## Putative pre-mRNA-splicing factor ATP-dependent RNA helicase DHX32 (Dhx32) in Rattus norvegicus [D3ZGJ0]

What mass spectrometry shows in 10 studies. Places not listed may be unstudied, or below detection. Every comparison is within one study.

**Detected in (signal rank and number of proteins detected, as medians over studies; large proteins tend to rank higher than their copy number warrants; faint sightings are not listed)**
* cultured neuronal cells [no. 1200 of 6300 (1 study)]
* prostate [no. 1600 of 3900 (1 study)]
* neurointermediate lobe of pituitary [no. 2800 of 7400 (2 studies, 2700 to 2900)]
* INS-1E cells [no. 3700 of 10000 (1 study)]
* submandibular gland [no. 3200 of 4700 (1 study)]
* cortical neurons [no. 3200 of 4700 (1 study)]
* heart [no. 4500 of 6700 (1 study)]
* frontal cortex [no. 4600 of 6700 (1 study)]

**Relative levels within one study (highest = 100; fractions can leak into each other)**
* fractions of INS-1E cells: cytoplasm 100, whole 72, nucleus 21, membranes 16

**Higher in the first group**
* membrane-enriched fraction of rat L6 myoblast cell line differentiated into myotubes; 3 days of differentiation vs undifferentiated myoblasts: 1.5-fold (n=3)
* membrane-enriched fraction of rat L6 myoblast cell line differentiated into myotubes; 7-day myotubes vs undifferentiated myoblasts: 1.8-fold (n=3)

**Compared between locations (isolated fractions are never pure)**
* Rattus norvegicus INS-1E cells; membrane fraction vs total lysate: 5.2-fold lower (n=3)
* Rattus norvegicus INS-1E cells; nucleus vs total lysate: 3.5-fold lower (n=3)